Streptomyces coelicolor SCO2590, Glycosyltransferase

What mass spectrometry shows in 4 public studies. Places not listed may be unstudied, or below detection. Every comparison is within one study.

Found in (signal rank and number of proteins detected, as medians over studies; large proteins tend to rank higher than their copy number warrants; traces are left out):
cultured cells — #510 of 1800 (3 studies, 400 to 690)

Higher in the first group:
Streptomyces coelicolor colonies grown on SFM agar; strain 2H1I vs wild type: 1.9x (n=3)
Streptomyces coelicolor colonies grown on SFM agar; strain 8H1B vs wild type: 1.7x (n=3)
Streptomyces coelicolor colonies grown on SFM agar; strain 9H1A vs wild type: 2x (n=3)
Streptomyces coelicolor colonies grown on SFM agar; strain 9H1B vs wild type: 1.8x (n=3)